## TNFAIP8 TNF alpha induced protein 8, Sus scrofa

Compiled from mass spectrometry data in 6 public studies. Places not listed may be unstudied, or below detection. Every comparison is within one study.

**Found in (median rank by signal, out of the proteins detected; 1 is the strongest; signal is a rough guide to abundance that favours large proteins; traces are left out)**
• oocytes | #200 of 1700 (1 study)
• peripheral blood mononuclear cells | #1100 of 2800 (1 study)
• pancreatic ductal organoids | #3800 of 8300 (1 study)
• pancreas | #3600 of 6900 (1 study)
• endometrium | #3200 of 5100 (1 study)
• lung | #3800 of 6100 (1 study)